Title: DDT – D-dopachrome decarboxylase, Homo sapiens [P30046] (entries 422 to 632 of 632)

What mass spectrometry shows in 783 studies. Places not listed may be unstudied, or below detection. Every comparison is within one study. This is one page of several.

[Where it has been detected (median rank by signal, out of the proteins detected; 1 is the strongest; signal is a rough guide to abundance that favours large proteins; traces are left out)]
  pericytes: rank 2200 of 6500 (1 study)
  ABC-1 cells: rank 1600 of 3300 (1 study)
  placental villi (Homo sapiens with Zika virus): rank 1600 of 3200 (1 study)
  kidney tubular epithelial cells: rank 2700 of 9200 (1 study)
  patient-derived tumoroids: rank 2300 of 6600 (1 study)
  HFFF2 cells: rank 2300 of 6700 (1 study)
  cardiac microtissue: rank 1600 of 3300 (1 study)
  MCF7-TR cells: rank 1600 of 3100 (1 study)
  spleen: rank 1700 of 3200 (1 study)
  dorsolateral prefrontal cortex: rank 1600 of 2800 (1 study)
  BT-549 cells: rank 2100 of 4800 (3 studies, 580 to 3000)
  KM12C cells: rank 2500 of 6800 (1 study)
  GSC456 glioblastoma stem cells: rank 2500 of 7000 (1 study)
  astrocytes (Homo sapiens with Human immunodeficiency virus 1 with Severe acute respiratory syndrome coronavirus 2): rank 2300 of 5600 (1 study)
  SGBS preadipocytes: rank 1600 of 2600 (1 study)
  placental villi: rank 1700 of 3200 (1 study)
  HCA2 fibroblasts: rank 1400 of 2000 (1 study)
  SW480 and SW620 cells: rank 1900 of 3700 (1 study)
  BT-20 cells: rank 2800 of 8100 (1 study)
  tumor: rank 2500 of 6200 (1 study)
  prefrontal cortex: rank 2300 of 5100 (2 studies, 440 to 4100)
  craniopharyngioma: rank 1900 of 3600 (1 study)
  iPSC-derived neuronal cells: rank 2800 of 7600 (1 study)
  HFFF-TERT fibroblasts (Homo sapiens with human cytomegalovirus): rank 2500 of 5800 (1 study)
  bladder cancer cell lines: rank 2300 of 4900 (1 study)
  neutrophils: rank 1800 of 2900 (1 study)
  HCCLM3 cells: rank 2600 of 5800 (1 study)
  brainstem organoids: rank 1900 of 3000 (1 study)
  CHLA-266 cells: rank 1800 of 2700 (1 study)
  fibroblasts (Homo sapiens with Human betaherpesvirus 5): rank 2900 of 6900 (1 study)
  IMR-32 cells: rank 2000 of 3200 (1 study)
  embryonic stem cells: rank 2800 of 6200 (2 studies, 1500 to 4100)
  MDA-MB-231-LM2 cells: rank 2700 of 5600 (1 study)
  MOLT-4 cells: rank 2500 of 5000 (1 study)
  cervical squamous cell carcinoma cells: rank 2800 of 6300 (1 study)
  pleura: rank 2700 of 5500 (1 study)
  luminal progenitor cells: rank 2800 of 5800 (1 study)
  SNU-C5 cells (Homo sapiens with Escherichia coli): rank 3500 of 9100 (1 study)
  HaCaT cells (Homo sapiens with Human alphaherpesvirus 1): rank 2800 of 5800 (1 study)
  CD8+ T cells: rank 2000 of 2900 (1 study)
  stem cell-derived cardiomyocyte aggregates: rank 2300 of 4000 (1 study)
  placenta barrier model: rank 3200 of 7000 (1 study)
  low-grade serous ovarian cancer cells: rank 2200 of 3400 (1 study)
  SNU-C5 cells: rank 3400 of 8000 (1 study)
  dermal microvascular endothelial cells: rank 3100 of 6500 (1 study)
  Hs 578T cells: rank 2900 of 5600 (2 studies, 2500 to 3300)
  temporal cortex: rank 2900 of 5300 (1 study)
  T2 cells: rank 2800 of 4700 (1 study)
  mesangial cells: rank 3400 of 6800 (1 study)
  1BR3-hTERT cells: rank 3500 of 7400 (1 study)
  KM12SM cells: rank 3400 of 6700 (1 study)
  nasal mucosa: rank 2700 of 4000 (1 study)
  LM2 cells: rank 3700 of 7400 (1 study)
  Kasumi-1 cells: rank 3000 of 4500 (1 study)
  proximal tubular epithelial cells: rank 3600 of 6400 (1 study)
  NALM-6 cells: rank 4200 of 8100 (1 study)
  KBM-7 cells: rank 4300 of 7500 (1 study)
  iPSC-derived neural cells: rank 4700 of 8300 (1 study)
  MEL202 R625G-DEG cells: rank 4800 of 7900 (1 study)
  D283 Med cells: rank 5300 of 9600 (1 study)
  N/TERT-1 keratinocytes: rank 4500 of 6900 (1 study)

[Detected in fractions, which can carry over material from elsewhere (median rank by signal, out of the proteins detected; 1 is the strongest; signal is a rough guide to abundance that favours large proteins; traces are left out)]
  HEK293F cells, cytoplasm: rank 220 of 5700 (1 study)
  engineered vascular tissue, soluble extract: rank 440 of 8100 (1 study)
  foreskin fibroblasts, cytoplasm: rank 380 of 5900 (1 study)
  HEK293 cells, soluble fraction: rank 340 of 4300 (1 study)
  HCT116 cells, cytoplasm: rank 320 of 3200 (1 study)
  HEK293 cells, culture medium: rank 330 of 2500 (1 study)
  angular gyrus, Sarkosyl-soluble fraction: rank 480 of 4000 (1 study)
  urine, extracellular vesicles: rank 370 of 2200 (2 studies, 210 to 530)
  breast cancer cell lines, culture medium: rank 320 of 1500 (1 study)
  lung, soluble fraction: rank 400 of 2300 (1 study)
  retina, lysis buffer extract: rank 570 of 4400 (1 study)
  bone marrow mesenchymal stromal cells, culture medium: rank 380 of 1900 (1 study)
  mesenchymal stromal cells, extracellular vesicles: rank 420 of 2200 (1 study)
  fibroblasts, cytosol: rank 730 of 6100 (1 study)
  hippocampus, lysis buffer extract: rank 630 of 4300 (1 study)
  fibroblasts, cytosol (Homo sapiens with Murine respirovirus): rank 760 of 5900 (1 study)
  stem cells from human exfoliated deciduous teeth, culture medium: rank 490 of 2100 (1 study)
  dental pulp stem cells, culture medium: rank 510 of 2300 (1 study)
  blood plasma, depleted of abundant proteins: rank 500 of 2000 (2 studies, 260 to 730)
  HD-MB03 cells, nucleus: rank 610 of 2200 (1 study)
  angular gyrus, sarkosyl-insoluble fraction: rank 1200 of 7500 (1 study)
  pancreatic cancer cell lines, culture medium: rank 950 of 4100 (1 study)
  nasal epithelial cells, mucus: rank 950 of 4000 (1 study)
  retina, RIPA buffer extract: rank 1000 of 4600 (1 study)
  hippocampus, RIPA buffer extract: rank 1000 of 4200 (1 study)
  lung cancer cell lines, culture medium: rank 1100 of 4100 (1 study)
  HEK293T cells, microsomes: rank 1600 of 6400 (1 study)

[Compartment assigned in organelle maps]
  cytosol: U2OS cells, NCI-H1568 cells, NCI-H1975 cells, Flp-In 293 cells, SGBS adipocytes, SGBS preadipocytes, iNeurons, HaCaT cells, A549 cells

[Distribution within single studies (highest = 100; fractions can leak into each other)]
  haematopoietic and lymphoid cancer cell lines 100, autonomic ganglia cancer cell lines 89, skin cancer cell lines 65, prostate cancer cell lines 57, down to thyroid cancer cells 22
  SK-BR-3 cells 100, HCC1569 cells 54, HCC70 cells 44, LCC2 cells 43, down to BT-549 cells 25
  G-361 cells 100, SK-MEL-1 cells 56, A375 cells 55, SK-MEL-3 cells 39, down to SH-4 cells 34
  HEK293T cells 100, CAL-33 cells 76, SK-N-AS cells 69, Jurkat cells 34
  adipocytes 100, white adipose tissue 55, stromal vascular fraction 32
  HEK293T cells 100, RPE1 cells 98, HCT116 cells 40, U2OS cells 33
  Hep3B cells 100, HuH-6 cells 92, HuH-1 cells 78, Huh7 cells 52, down to SNU-182 cells 13
  pancreatic cancer cell lines culture medium 100, lung cancer cell lines culture medium 83, cancer-associated fibroblasts culture medium 56, colorectal cancer cell lines culture medium 53
  Hep3B cells 100, Huh-6 cells 92, HuH-1 cells 78, Huh7 cells 52, down to SNU-182 cells 13
  CaOV3 cells 100, OVSAHO cells 36, A2780 cells 32, JHOC-5 cells 29, down to SK-OV-3 cells 12
  fractions of neural stem cells: cytosol 100, whole 95, nucleus 37
  K562 cells 100, NOMO-1 cells 83, MOLM-16 cells 20
  fractions of HEK293T cells: whole 100, microsomes 55, REEP5-positive ER membrane vesicles 40
  fractions of HEK293T cells: whole 100, microsomes 58, SEC61b-positive ER membrane vesicles 30
  fractions of MDA-MB-231 cells: large extracellular vesicles 100, blebbisomes 76, motile vesicles 65, small extracellular vesicles 25

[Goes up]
  human 22Rv1 prostate cancer cells vs human RWPE-1 benign prostate epithelial cells | 22Rv1 prostate cancer cells vs benign RWPE-1 cells, both in MEM | 4.8× (n=3)
  aortic valve tissue from human patients | severe calcific aortic stenosis vs non-stenotic controls | 1.7× (n=9)
  chromatin fraction of human BLaER1 cells | 24 h after induction vs uninduced, both DMSO vehicle | 2.4× (n=3)
  blood plasma fractions of elderly patients after depletion of abundant proteins | activated platelet-rich plasma vs platelet-poor plasma | 5.6× (n=32)
  large extracellular vesicles isolated from blood plasma of healthy adults | 7 days storage vs immediate processing, citrate tube | quantified only in Citrate 7 d (n=3)
  high-abundance-protein-depleted serum from adult humans | COVID-19 patients vs healthy controls | 1.5× (n=7)
  human Calu-3 cells | SARS-CoV-2 infection (24 h) vs mock | 2.7× (n=3)
  engineered cardiac microtissues from human embryonic stem cell-derived cardiomyocytes and fibroblasts | hESC-macrophage engraftment vs no macrophages, day 3 | 1.7× (n=7)
  cultured human cells (FamC set) | Torin vs DMSO | 1.4× (n=4)
  esophageal biopsies from humans | Barrett's esophagus vs normal esophagus | 3× (n=5)
  human induced pluripotent stem cells undergoing hepatogenic differentiation | day 12 of HC3X differentiation vs day 0 undifferentiated | 3.4× (n=4)
  human induced pluripotent stem cells undergoing hepatogenic differentiation | day 20 of HC3X differentiation vs day 0 undifferentiated | 2.9× (n=4)
  human HT29 colorectal cancer cells | PHD2 and GSTP1 double knockout vs control | 1.6× (n=3)
  proliferative early-passage human IMR90 lung fibroblasts | Inflachromene (5 days) vs untreated | 2.4× (n=3)
  human KOLF2.1J iPSCs differentiated into neurons in culture | day 10 of neuronal differentiation vs undifferentiated iPSCs | 2× (n=5)
  human KOLF2.1J iPSCs differentiated into neurons in culture | day 14 of neuronal differentiation vs undifferentiated iPSCs | 2.1× (n=5)
  human KOLF2.1J iPSCs differentiated into neurons in culture | day 21 of neuronal differentiation vs undifferentiated iPSCs | 1.7× (n=5)
  human KOLF2.1J iPSCs differentiated into neurons in culture | day 28 of neuronal differentiation vs undifferentiated iPSCs | 1.5× (n=5)
  fresh-frozen tumour tissue from patients with liver or bile duct cancers | hepatocellular carcinoma vs intrahepatic cholangiocarcinoma on normal liver | 3.9× (n=6)
  human LN-229 glioblastoma cells stably expressing shRNA | HOTAIRM1 shRNA knockdown vs non-target shRNA | 1.5× (n=4)
  human LNCaP prostate cancer cells vs human RWPE-1 benign prostate epithelial cells | LNCaP prostate cancer cells vs benign RWPE-1 cells, both in MEM | 8× (n=3)
  human MCF7 breast cancer cells | STARD7 shRNA knockdown vs control shRNA | 1.8× (n=3)
  human MCF7 breast cancer cells | long-term estrogen-deprived (LTED) vs parental, both serum-starved and unstimulated | 1.6× (n=3)
  human MCF7 breast cancer cells | long-term estrogen-deprived (LTED) cells in their own estrogen-free medium vs parental cells in normal medium | 1.6× (n=3)
  human MDA-MB-231 breast cancer cells | palbociclib (7 days) vs DMSO, serum-free medium for the last 24 h | 1.4× (n=3)
  serum-free culture medium of human MDA-MB-231 breast cancer cells | palbociclib (7 days) vs DMSO | 1.4× (n=3)
  WHO grade I meningioma tumour tissue from patients | formalin-fixed paraffin-embedded vs fresh frozen preservation | 3.4× (n=8)
  pancreatic cells differentiated in vitro from human embryonic stem cell line HUES8 | day 59 duct-like organoids vs day 13 pancreatic progenitors | 1.4× (n=3)
  human PaTu-8902 pancreatic cancer cells | 5 uM brequinar (7 days) vs DMSO | 1.7× (n=3)
  human PC3 prostate cancer cells vs human RWPE-1 benign prostate epithelial cells | PC3 prostate cancer cells vs benign RWPE-1 cells, both in MEM | 2.1× (n=3)
  human ReNcell neural stem cells differentiated into neurons | day 18 vs day 0 of neuronal induction, 2D culture | 1.9× (n=2)
  in vitro differentiated human SGBS adipocytes | 10 µM TBBPS vs DMSO (8 days) | 1.6× (n=4)
  human SH-SY5Y neuroblastoma cells | differentiated vs undifferentiated, wild type | 2× (n=3)
  human SH-SY5Y neuroblastoma cells | FT671 vs DMSO, undifferentiated | 2.2× (n=3)
  full-thickness skin biopsies from leg wounds of healthy older adults | 2 days after wounding vs 1 day after wounding | 1.3× (n=14)
  formalin-fixed paraffin-embedded soft tissue sarcoma tumours from patients | leiomyosarcoma vs undifferentiated pleomorphic sarcoma | 1.9× (n=10)
  sonicate fluid from arthroplasty components removed at revision surgery from people | periprosthetic joint infection vs non-infectious arthroplasty failure | 1.6× (n=24)
  laser-microdissected grey matter of temporal cortex from human post-mortem brain | semantic dementia vs non-demented controls | 2× (n=22)
  post-mortem middle temporal lobe grey matter from human donors | early-onset Alzheimer's disease vs age-matched cognitively unimpaired younger controls | 2.4× (n=11)
  post-mortem middle temporal lobe grey matter from human donors | late-onset Alzheimer's disease vs age-matched cognitively unimpaired older controls | 1.6× (n=31)
  human U937 promonocytic cells | DON plus prostratin vs untreated | 1.4× (n=3)
  tissue-engineered human veins | reconditioning with whole blood vs decellularized | 4.7× (n=15)

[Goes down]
  human BT-549 breast cancer cells vs human MCF-10A breast epithelial cells | BT-549 triple-negative breast cancer cells vs non-tumorigenic MCF-10A cells | 1.6× (n=9)
  human cultured cells | cysteine vs untreated | 1.6× (n=3)
  conditioned medium of human DiFi colorectal cancer cells | 3D bioreactor vs 2D plate culture, supermeres | quantified only in Supermere 2D (n=3)
  microdissected parenchymal regions of pancreas from pancreatic ductal adenocarcinoma patients | neoplastic parenchyma vs histologically healthy acinar parenchyma | 1.7× (n=9)
  patient-derived GNS166 glioma stem cells cultured as adherent neural stem cell cultures | 5 µM FRB44 vs untreated | 1.5× (n=4)
  human HCT116 colorectal cancer cells | BRG1 knockout after 8 months vs early time point | 1.3× (n=2)
  human HFFF-TERT fibroblasts | MG132 (from 2 h after infection) vs no MG132, in vaccinia virus infection at 12 h | 1.5× (n=3)
  human Huh7 hepatoma cells | MERS-CoV infection (24 h) vs mock | 1.6× (n=3)
  human iPSC-derived cells carrying doxycycline-inducible NGN2, cultured feeder-free | day 14 of neuronal induction vs undifferentiated iPSCs | 1.8× (n=3)
  human iPSC-derived cardiomyocytes | day 60 vs day 5 of maturation, cTnC D65A mutant | 6× (n=3)
  human Ff-I01 iPSCs differentiated into hepatocyte-like cells in 2D culture | day 7 of differentiation vs day 0 iPSCs | 2.9× (n=3)
  human Ff-I01 iPSCs differentiated into hepatocyte-like cells in 2D culture | day 9 of differentiation vs day 0 iPSCs | 2.6× (n=3)
  human Ff-I01 iPSCs differentiated into hepatocyte-like cells in 2D culture | day 11 of differentiation vs day 0 iPSCs | 3.4× (n=3)
  human Ff-I01 iPSCs differentiated into hepatocyte-like cells in 2D culture | day 13 of differentiation vs day 0 iPSCs | 3.1× (n=3)
  human Ff-I01 iPSCs differentiated into hepatocyte-like cells in 2D culture | day 17 of differentiation vs day 0 iPSCs | 2.3× (n=2)
  human K029A melanoma cells | chronic BRAF-inhibitor resistant vs parental, both DMSO-treated | 2.3× (n=3)
  formalin-fixed paraffin-embedded liver tissue from patients with hepatocellular carcinoma | lymphocyte-rich hepatocellular carcinoma vs adjacent normal tissue | 2.4× (n=13)
  human LX2 hepatic stellate cells | A-83-01 vs no inhibitor, both with TGFb | 1.7× (n=3)
  cytosolic fraction of human MB135 myoblasts with inducible PABPN1 Ala16 | doxycycline-induced expanded PABPN1 (Ala16) vs vehicle | 1.5× (n=3)
  human MCF10A cells | TGF-β1 (10 days) vs untreated | 1.4× (n=2)
  human MCF7 breast cancer cells | co-culture with MDA-MB-231 cells (24 h, Transwell) vs culture alone | 1.5× (n=3)
  human MCF-7 breast cancer cells FACS-sorted from 3D spheroids | co-culture with neural progenitor cells vs spheroids alone | 1.4× (n=4)
  human MDA-MB-231 triple-negative breast cancer cells | cisplatin-resistant vs cisplatin-sensitive | 2× (n=3)
  human pancreatic ductal adenocarcinoma cells | sotorasib (3 days) vs DMSO | 1.6× (n=3)
  human pancreatic ductal adenocarcinoma cells | JWJ-01-306 (3 days) vs DMSO | 1.8× (n=3)
  laser-microdissected cells from formalin-fixed prostate tissue of a patient with signet ring cell carcinoma | signet ring carcinoma cells vs non-cancerous epithelial cells | 2× (n=3)
  patient-derived organoids from metastatic prostate cancer (line B110L) | olaparib plus abiraterone (24 h) vs untreated | 1.8× (n=2)
  patient-derived organoids from metastatic prostate cancer (line B110L) | olaparib plus abiraterone vs olaparib alone (24 h) | 2.2× (n=2)
  human ReNcell neural stem cells differentiated into neurons | day 8 vs day 0 of neuronal induction, 3D culture | 1.5× (n=2)
  human SH-SY5Y neuroblastoma cells | retinoic acid in 10% FBS for 6 days vs undifferentiated | 1.5× (n=3)
  skin tape strips from adults with moderate-to-severe atopic dermatitis, abrocitinib arm | abrocitinib 4 weeks vs before treatment, lesional skin | 1.8× (n=11)
  human SW620 colorectal cancer cells | oxaliplatin vs untreated, both with OGT knockdown | 3.7× (n=3)
  human SW620 colorectal adenocarcinoma cells vs human SW480 colorectal adenocarcinoma cells | SW620 vs SW480 cells | 1.6× (n=3)
  human U1 promonocytic cells latently infected with HIV-1 | prostratin vs untreated | 1.4× (n=3)

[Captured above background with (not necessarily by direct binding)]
  anti-FLAG pull-downs from human 293 cells transfected with FLAG-AK2 vs anti-FLAG pull-downs from human 293 cells transfected with empty vector | FLAG-AK2 pull-down vs empty vector pull-down, both SDA crosslinked in cells | 2.7× (n=3)
  pull-downs with recombinant K57A-Rlig1 from lysates of human HEK293 Rlig1-knockout cells vs pull-downs with beads alone from lysates of human HEK293 Rlig1-knockout cells | K57A-Rlig1 pull-down vs bead control, unstressed cells | 4.7× (n=3)
  pull-downs from the cytoplasmic fraction of DSP-crosslinked human HEK293-F cells | anti-CCT3 IP vs mock IgG IP, cytoplasmic fraction | quantified only in cytoplasm CCT3 (n=4)

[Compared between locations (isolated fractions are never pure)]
  Homo sapiens | primary adipocytes vs stromal vascular fraction | 3.1× higher (n=7)
  extracellular vesicles isolated by density gradient from postmortem brain tissue of individuals with Alzheimer's disease | density fraction 4 (endo-lysosomal-enriched EVs) vs fraction 1 (plasma membrane-enriched EVs) | 2× lower (n=8)
  extracellular vesicles isolated by density gradient from postmortem brain tissue of individuals with Alzheimer's disease | density fraction 7 (mitochondria-enriched EVs) vs fraction 4 (endo-lysosomal-enriched EVs) | 1.6× lower (n=8)
  extracellular vesicles isolated by density gradient from postmortem brain tissue of individuals with Alzheimer's disease | density fraction 8 vs fraction 1 | 3.7× lower (n=5)
  archival FFPE triple-negative breast cancer tissue, laser-microdissected cellular neighborhoods | immune-enriched vs tumor-enriched cellular neighborhood | 1.7× higher (n=4)
  Homo sapiens CD4+ T cells | nucleus vs cytosol, resting cells | 4.8× lower (n=3)
  Homo sapiens CD4+ T cells | membrane/organelle fraction vs cytosol, resting cells | 3.2× lower (n=3)
  cortical brain tissue of healthy adult humans | isolated cerebral vessels vs bulk cortical tissue | 12× lower (n=4)
  Homo sapiens | HCT116 vs HCT15 cells, both with BSA vehicle | 2.3× higher (n=6)
  Homo sapiens HEK293F cells | nuclear fraction vs cytoplasmic fraction | 9.9× lower (n=4)
  human HEK293T cells expressing cleavable epitope-tagged REEP5 | microsomes vs cell lysate | 1.8× lower (n=3)
  human HEK293T cells expressing cleavable epitope-tagged SEC61b | microsomes vs cell lysate | 1.8× lower (n=3)
  Homo sapiens | HepG2 cells vs PH5CH hepatocytes | 1.9× higher (n=3)
  Homo sapiens | HLE cells vs PH5CH hepatocytes | 1.5× higher (n=3)
  Homo sapiens | KURAMOCHI vs CAOV3 cells | 3.6× lower (n=6)
  sorted cells of the IDH1-mutant astrocytoma-derived line LGG275 after growth factor withdrawal | CD44-negative GLAST-negative oligodendrocyte-like cells vs CD44-positive GLAST-positive astrocyte-like cells | 1.6× lower (n=3)
  extracellular vesicles from human MDA-MB-231 breast cancer cells | MoVes vs small EVs | 2.7× higher (n=3)
  human neural stem cells | nucleus vs whole cell input | 2.7× lower (n=4)
  human neural stem cells | nucleus vs cytosol | 2.8× lower (n=4)
  Homo sapiens | ductal organoids vs exocrine tissue | 3.5× lower (n=2)
  Homo sapiens | islets vs exocrine tissue, non-pregnant | 2.4× lower (n=6)
  Homo sapiens | PC3 vs 22RV1 cells, both vehicle controls in full medium | 6.3× lower (n=2)
  Homo sapiens | SCC-25 cells vs HSC-6 cells | 1.5× lower (n=3)
  human SW480 colorectal cancer cells | small extracellular vesicles vs cell lysate | 2× higher (n=3)
  human SW480 colorectal cancer cells | small membrane-bound remnants vs cell lysate | 3.8× lower (n=3)
  human SW620 colorectal cancer cells | large extracellular vesicles vs cell lysate | 1.8× higher (n=3)
  Homo sapiens | whole adipose tissue vs stromal vascular fraction | 1.8× higher (n=7)

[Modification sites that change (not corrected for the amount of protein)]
  K21 acetylation (P30046): human HAP1 cells | HDAC3 knockout with catalytically inactive HDAC3 vs wild type | 1.8× lower (n=3)